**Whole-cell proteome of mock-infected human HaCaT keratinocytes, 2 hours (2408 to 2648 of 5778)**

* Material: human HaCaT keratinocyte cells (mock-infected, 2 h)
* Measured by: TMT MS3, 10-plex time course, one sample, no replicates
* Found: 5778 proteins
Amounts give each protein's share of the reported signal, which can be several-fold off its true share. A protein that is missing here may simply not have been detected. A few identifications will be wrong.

2408. Surfeit locus protein 2 (SURF2)	100 ppm
2409. Histone-lysine N-methyltransferase NSD2 (NSD2)	100 ppm
2410. Mortality factor 4-like protein 2 (MORF4L2)	100 ppm
2411. DNA excision repair protein ERCC-6-like (ERCC6L)	100 ppm
2412. Zinc finger ZZ-type and EF-hand domain-containing protein 1 (ZZEF1)	100 ppm
2413. Programmed cell death protein 10 (PDCD10)	100 ppm
2414. Glutamate-rich WD repeat-containing protein 1 (GRWD1)	100 ppm
2415. Drebrin (DBN1)	100 ppm
2416. Leucine-rich repeat-containing protein 57 (LRRC57)	100 ppm
2417. Small ribosomal subunit protein mS39 (PTCD3)	100 ppm
2418. Rapamycin-insensitive companion of mTOR (RICTOR)	100 ppm
2419. Dysferlin (DYSF)	100 ppm
2420. Fatty acid-binding protein 5 (FABP5)	100 ppm
2421. Thioredoxin reductase 2, mitochondrial (TXNRD2)	100 ppm
2422. Poly(ADP-ribose) glycohydrolase (PARG)	100 ppm
2423. Argininosuccinate lyase (ASL)	100 ppm
2424. Ras-related protein Rap-1A (RAP1A)	100 ppm
2425. Superkiller complex protein 8 (SKIC8)	100 ppm
2426. Partner of Y14 and mago (PYM1)	100 ppm
2427. Kinesin-like protein KIF2A (KIF2A)	100 ppm
2428. Large ribosomal subunit protein mL62 (MRPL58)	100 ppm
2429. Chromodomain-helicase-DNA-binding protein 9 (CHD9)	100 ppm
2430. Laminin subunit beta-1 (LAMB1)	100 ppm
2431. Ras-related protein Rab-2A (RAB2A)	100 ppm
2432. SWI/SNF complex subunit SMARCC1 (SMARCC1)	100 ppm
2433. Protein mono-ADP-ribosyltransferase PARP14 (PARP14)	99 ppm
2434. Platelet-activating factor acetylhydrolase IB subunit alpha1 (PAFAH1B3)	99 ppm
2435. Merlin (NF2)	99 ppm
2436. Centriole and centriolar satellite protein OFD1 (OFD1)	99 ppm
2437. Clathrin light chain A (CLTA)	99 ppm
2438. Mitochondrial import receptor subunit TOM20 homolog (TOMM20)	99 ppm
2439. Spectrin beta chain, non-erythrocytic 4 (SPTBN4)	99 ppm
2440. Oxygen-dependent coproporphyrinogen-III oxidase, mitochondrial (CPOX)	99 ppm
2441. Midkine (MDK)	99 ppm
2442. Protein pelota homolog (PELO)	99 ppm
2443. Large ribosomal subunit protein eL39 (RPL39)	99 ppm
2444. Prostaglandin reductase 2 (PTGR2)	99 ppm
2445. Tetratricopeptide repeat protein 27 (TTC27)	99 ppm
2446. Large ribosomal subunit protein bL12m (MRPL12)	99 ppm
2447. Ras-related protein Rab-25 (RAB25)	99 ppm
2448. Oxaloacetate tautomerase FAHD2A, mitochondrial (FAHD2A)	99 ppm
2449. Ubiquitin carboxyl-terminal hydrolase 39 (USP39)	99 ppm
2450. Tubulin beta-6 chain (TUBB6)	99 ppm
2451. Proline-serine-threonine phosphatase-interacting protein 2 (PSTPIP2)	99 ppm
2452. GTP:AMP phosphotransferase AK3, mitochondrial (AK3)	99 ppm
2453. Small ribosomal subunit protein uS2m (MRPS2)	99 ppm
2454. Ribosomal RNA-processing protein 7 homolog A (RRP7A)	99 ppm
2455. NADH dehydrogenase [ubiquinone] 1 alpha subcomplex subunit 2 (NDUFA2)	99 ppm
2456. Electrogenic aspartate/glutamate antiporter SLC25A12, mitochondrial (SLC25A12)	99 ppm
2457. Spermatogenesis-defective protein 39 homolog (VIPAS39)	99 ppm
2458. Vacuolar protein sorting-associated protein 33B (VPS33B)	98 ppm
2459. Protein PRRC2A (PRRC2A)	98 ppm
2460. Protein TASOR (TASOR)	98 ppm
2461. EGF-like repeat and discoidin I-like domain-containing protein 3 (EDIL3)	98 ppm
2462. Centrosomal protein of 170 kDa protein B (CEP170B)	98 ppm
2463. Methylmalonyl-CoA mutase, mitochondrial (MMUT)	98 ppm
2464. Partitioning defective 3 homolog (PARD3)	98 ppm
2465. Ethylmalonyl-CoA decarboxylase (ECHDC1)	98 ppm
2466. Calcium uniporter protein, mitochondrial (MCU)	98 ppm
2467. Importin-4 (IPO4)	98 ppm
2468. Chloride channel CLIC-like protein 1 (CLCC1)	98 ppm
2469. Transcription termination factor 3, mitochondrial (MTERF3)	98 ppm
2470. BolA-like protein 2 (BOLA2)	98 ppm
2471. F-actin-capping protein subunit alpha-2 (CAPZA2)	98 ppm
2472. NADH-cytochrome b5 reductase 1 (CYB5R1)	98 ppm
2473. N-lysine methyltransferase SMYD2 (SMYD2)	98 ppm
2474. Deubiquitinase OTUD6B (OTUD6B)	98 ppm
2475. Fumarylacetoacetase (FAH)	98 ppm
2476. GTP-binding protein 1 (GTPBP1)	98 ppm
2477. Neurolysin, mitochondrial (NLN)	98 ppm
2478. Guanine nucleotide-binding protein subunit alpha-12 (GNA12)	97 ppm
2479. TBC1 domain family member 9B (TBC1D9B)	97 ppm
2480. Pleckstrin-2 (PLEK2)	97 ppm
2481. Histone-lysine N-methyltransferase NSD3 (NSD3)	97 ppm
2482. Double-stranded RNA-binding protein Staufen homolog 2 (STAU2)	97 ppm
2483. Intersectin-1 (ITSN1)	97 ppm
2484. Contactin-1 (CNTN1)	97 ppm
2485. Misshapen-like kinase 1 (MINK1)	97 ppm
2486. Probable ATP-dependent RNA helicase DDX41 (DDX41)	97 ppm
2487. Protein phosphatase 1F (PPM1F)	97 ppm
2488. General transcription factor 3C polypeptide 3 (GTF3C3)	97 ppm
2489. Armadillo repeat-containing protein 1 (ARMC1)	97 ppm
2490. Melanoma inhibitory activity protein 2 (MIA2)	97 ppm
2491. Uncharacterized protein KIAA1143 (KIAA1143)	97 ppm
2492. Armadillo repeat-containing protein 8 (ARMC8)	97 ppm
2493. NudC domain-containing protein 1 (NUDCD1)	97 ppm
2494. Protein argonaute-3 (AGO3)	97 ppm
2495. Large ribosomal subunit protein mL46 (MRPL46)	97 ppm
2496. m-AAA protease-interacting protein 1, mitochondrial (MAIP1)	97 ppm
2497. ADP-ribosylation factor GTPase-activating protein 1 (ARFGAP1)	97 ppm
2498. CDGSH iron-sulfur domain-containing protein 1 (CISD1)	97 ppm
2499. Developmentally-regulated GTP-binding protein 2 (DRG2)	97 ppm
2500. Protein Wiz (WIZ)	97 ppm
2501. Large ribosomal subunit protein eL37 (RPL37)	96 ppm
2502. Acetoacetyl-CoA synthetase (AACS)	96 ppm
2503. Pogo transposable element with ZNF domain (POGZ)	96 ppm
2504. Rho GTPase-activating protein 5 (ARHGAP5)	96 ppm
2505. Asparaginyl-tRNA synthetase (NARS2)	96 ppm
2506. Mitochondrial dicarboxylate carrier (SLC25A10)	96 ppm
2507. Oxaloacetate tautomerase FAHD1, mitochondrial (FAHD1)	96 ppm
2508. COP9 signalosome complex subunit 6 (COPS6)	96 ppm
2509. Proteasome subunit beta type-3 (PSMB3)	96 ppm
2510. Nuclear cap-binding protein subunit 3 (NCBP3)	96 ppm
2511. Cytokine receptor-like factor 3 (CRLF3)	96 ppm
2512. CTP synthase 2 (CTPS2)	96 ppm
2513. Small nuclear ribonucleoprotein E (SNRPE)	96 ppm
2514. Mediator of RNA polymerase II transcription subunit 4 (MED4)	96 ppm
2515. Histone-lysine N-methyltransferase SETD2 (SETD2)	96 ppm
2516. tRNA (guanine(6)-N(2))-methyltransferase THUMP3 (THUMPD3)	96 ppm
2517. E2F-associated phosphoprotein (EAPP)	96 ppm
2518. TRAF-type zinc finger domain-containing protein 1 (TRAFD1)	96 ppm
2519. DNA-directed RNA polymerase II subunit RPB3 (POLR2C)	96 ppm
2520. Cytoplasmic aconitate hydratase (ACO1)	96 ppm
2521. General transcription factor 3C polypeptide 4 (GTF3C4)	95 ppm
2522. B-cell receptor-associated protein 29 (BCAP29)	95 ppm
2523. Ubiquitin-conjugating enzyme E2 H (UBE2H)	95 ppm
2524. Mediator of DNA damage checkpoint protein 1 (MDC1)	95 ppm
2525. Nuclear pore complex protein Nup160 (NUP160)	95 ppm
2526. DNA fragmentation factor subunit alpha (DFFA)	95 ppm
2527. Condensin-2 complex subunit D3 (NCAPD3)	95 ppm
2528. Guanine nucleotide-binding protein G(I)/G(S)/G(O) subunit gamma-5 (GNG5)	95 ppm
2529. mRNA cap guanine-N(7) methyltransferase (RNMT)	95 ppm
2530. Sarcoplasmic/endoplasmic reticulum calcium ATPase 3 (ATP2A3)	95 ppm
2531. Complement component 1 Q subcomponent-binding protein, mitochondrial (C1QBP)	95 ppm
2532. tRNA N(3)-cytidine methyltransferase METTL2A (METTL2A)	95 ppm
2533. Small ubiquitin-related modifier 2 (SUMO2)	95 ppm
2534. Formin-binding protein 4 (FNBP4)	95 ppm
2535. Mesoderm induction early response protein 1 (MIER1)	95 ppm
2536. Procollagen-lysine,2-oxoglutarate 5-dioxygenase 1 (PLOD1)	95 ppm
2537. Calcineurin B homologous protein 1 (CHP1)	95 ppm
2538. Signal peptidase complex catalytic subunit SEC11A (SEC11A)	94 ppm
2539. Deoxynucleotidyltransferase terminal-interacting protein 1 (DNTTIP1)	94 ppm
2540. Syndecan-4 (SDC4)	94 ppm
2541. Cell division cycle protein 16 homolog (CDC16)	94 ppm
2542. REST corepressor 3 (RCOR3)	94 ppm
2543. Epithelial splicing regulatory protein 2 (ESRP2)	94 ppm
2544. Peroxiredoxin-like 2A (PRXL2A)	94 ppm
2545. NADH dehydrogenase [ubiquinone] 1 alpha subcomplex subunit 9, mitochondrial (NDUFA9)	94 ppm
2546. Replication factor C subunit 4 (RFC4)	94 ppm
2547. Protein Hook homolog 3 (HOOK3)	94 ppm
2548. Unhealthy ribosome biogenesis protein 2 homolog (URB2)	94 ppm
2549. CDGSH iron-sulfur domain-containing protein 2 (CISD2)	94 ppm
2550. Ubiquitin conjugation factor E4 A (UBE4A)	94 ppm
2551. Mannose-1-phosphate guanylyltransferase catalytic subunit beta (GMPPB)	93 ppm
2552. p21-activated protein kinase-interacting protein 1 (PAK1IP1)	93 ppm
2553. Kinesin-associated protein 3 (KIFAP3)	93 ppm
2554. Rab11 family-interacting protein 1 (RAB11FIP1)	93 ppm
2555. Protein POF1B (POF1B)	93 ppm
2556. Polycomb protein SUZ12 (SUZ12)	93 ppm
2557. CLIP-associating protein 2 (CLASP2)	93 ppm
2558. Eukaryotic translation initiation factor 4 gamma 3 (EIF4G3)	93 ppm
2559. Histone-arginine methyltransferase CARM1 (CARM1)	93 ppm
2560. Prefoldin subunit 3 (VBP1)	93 ppm
2561. LRP chaperone MESD (MESD)	93 ppm
2562. Chromatin assembly factor 1 subunit B (CHAF1B)	93 ppm
2563. Nuclear transport factor 2 (NUTF2)	93 ppm
2564. Tumor susceptibility gene 101 protein (TSG101)	93 ppm
2565. Inositol-3-phosphate synthase 1 (ISYNA1)	93 ppm
2566. Cytochrome c oxidase subunit 5A, mitochondrial (COX5A)	93 ppm
2567. LEM domain-containing protein 2 (LEMD2)	92 ppm
2568. Aldehyde dehydrogenase X, mitochondrial (ALDH1B1)	92 ppm
2569. Isochorismatase domain-containing protein 1 (ISOC1)	92 ppm
2570. Kinetochore-associated protein NSL1 homolog (NSL1)	92 ppm
2571. Golgi phosphoprotein 3 (GOLPH3)	92 ppm
2572. Protein O-glucosyltransferase 2 (POGLUT2)	92 ppm
2573. Transcriptional regulator QRICH1 (QRICH1)	92 ppm
2574. Squalene monooxygenase (SQLE)	92 ppm
2575. STING ER exit protein (STEEP1)	92 ppm
2576. Ribosomal protein uL30-like (RPL7L1)	92 ppm
2577. Zinc finger protein 277 (ZNF277)	92 ppm
2578. BOS complex subunit NCLN (NCLN)	92 ppm
2579. Mitochondrial thiamine pyrophosphate carrier (SLC25A19)	92 ppm
2580. Endoplasmic reticulum-Golgi intermediate compartment protein 3 (ERGIC3)	92 ppm
2581. Bleomycin hydrolase (BLMH)	92 ppm
2582. Baculoviral IAP repeat-containing protein 2 (BIRC2)	92 ppm
2583. Kinesin light chain 3 (KLC3)	92 ppm
2584. E3 ubiquitin-protein ligase ARIH1 (ARIH1)	91 ppm
2585. Centromere protein H (CENPH)	91 ppm
2586. Signal transducing adapter molecule 1 (STAM)	91 ppm
2587. CD151 antigen (CD151)	91 ppm
2588. Metaxin-2 (MTX2)	91 ppm
2589. ATPase family AAA domain-containing protein 3A (ATAD3A)	91 ppm
2590. Probable ATP-dependent RNA helicase DDX49 (DDX49)	91 ppm
2591. Pleckstrin homology domain-containing family A member 7 (PLEKHA7)	91 ppm
2592. Tyrosine-protein phosphatase non-receptor type 23 (PTPN23)	91 ppm
2593. Ras-related protein Rab-1B (RAB1B)	91 ppm
2594. Nuclear receptor coactivator 4 (NCOA4)	91 ppm
2595. Transmembrane 9 superfamily member 3 (TM9SF3)	91 ppm
2596. Forkhead box protein K1 (FOXK1)	91 ppm
2597. Unconventional prefoldin RPB5 interactor 1 (URI1)	91 ppm
2598. Breast cancer type 1 susceptibility protein (BRCA1)	91 ppm
2599. Eukaryotic translation elongation factor 1 epsilon-1 (EEF1E1)	91 ppm
2600. Vacuolar protein sorting-associated protein VTA1 homolog (VTA1)	91 ppm
2601. HEAT repeat-containing protein 5B (HEATR5B)	91 ppm
2602. Protein FRA10AC1 (FRA10AC1)	91 ppm
2603. A-kinase anchor protein 17A (AKAP17A)	91 ppm
2604. Spliceosome-associated protein CWC27 homolog (CWC27)	91 ppm
2605. DNA/RNA-binding protein KIN17 (KIN)	90 ppm
2606. U6 snRNA-associated Sm-like protein LSm2 (LSM2)	90 ppm
2607. Structural maintenance of chromosomes protein 5 (SMC5)	90 ppm
2608. Origin recognition complex subunit 5 (ORC5)	90 ppm
2609. Fanconi anemia group D2 protein (FANCD2)	90 ppm
2610. Active regulator of SIRT1 (RPS19BP1)	90 ppm
2611. Aprataxin (APTX)	90 ppm
2612. Ankycorbin (RAI14)	90 ppm
2613. Barrier-to-autointegration factor (BANF1)	90 ppm
2614. Vacuolar protein sorting-associated protein 45 (VPS45)	90 ppm
2615. Melanotransferrin (MELTF)	90 ppm
2616. Chromosome alignment-maintaining phosphoprotein 1 (CHAMP1)	90 ppm
2617. UBX domain-containing protein 1 (UBXN1)	90 ppm
2618. Fructose-2,6-bisphosphatase TIGAR (TIGAR)	90 ppm
2619. Thymidylate kinase (DTYMK)	90 ppm
2620. Vacuolar protein sorting-associated protein 11 homolog (VPS11)	90 ppm
2621. Uncharacterized protein KIAA1671 (KIAA1671)	90 ppm
2622. Phospholipid hydroperoxide glutathione peroxidase GPX4 (GPX4)	90 ppm
2623. Serine/threonine-protein phosphatase 2A 55 kDa regulatory subunit B alpha isoform (PPP2R2A)	90 ppm
2624. C-terminal-binding protein 2 (CTBP2)	90 ppm
2625. Up-regulator of cell proliferation (URGCP)	90 ppm
2626. Nucleolar protein 9 (NOP9)	90 ppm
2627. Heterogeneous nuclear ribonucleoprotein A0 (HNRNPA0)	89 ppm
2628. Zinc finger MYM-type protein 2 (ZMYM2)	89 ppm
2629. Testis-expressed protein 10 (TEX10)	89 ppm
2630. DNA replication complex GINS protein PSF2 (GINS2)	89 ppm
2631. M-phase inducer phosphatase 2 (CDC25B)	89 ppm
2632. Centrin-2 (CETN2)	89 ppm
2633. Vacuolar protein-sorting-associated protein 36 (VPS36)	89 ppm
2634. RING finger protein 214 (RNF214)	89 ppm
2635. Receptor-type tyrosine-protein phosphatase kappa (PTPRK)	89 ppm
2636. UPF0690 protein C1orf52 (C1orf52)	89 ppm
2637. TRAF family member-associated NF-kappa-B activator (TANK)	89 ppm
2638. Cytokine-like nuclear factor N-PAC (GLYR1)	89 ppm
2639. Bifunctional polynucleotide phosphatase/kinase (PNKP)	89 ppm
2640. Mothers against decapentaplegic homolog 4 (SMAD4)	89 ppm
2641. N-myc-interactor (NMI)	89 ppm
2642. Ribosome quality control complex subunit TCF25 (TCF25)	89 ppm
2643. Isocitrate dehydrogenase [NAD] subunit gamma, mitochondrial (IDH3G)	89 ppm
2644. RAB11-binding protein RELCH (RELCH)	89 ppm
2645. CDK-activating kinase assembly factor MAT1 (MNAT1)	89 ppm
2646. Tuftelin-interacting protein 11 (TFIP11)	89 ppm
2647. Mediator of RNA polymerase II transcription subunit 8 (MED8)	89 ppm
2648. Membrane-associated progesterone receptor component 1 (PGRMC1)	88 ppm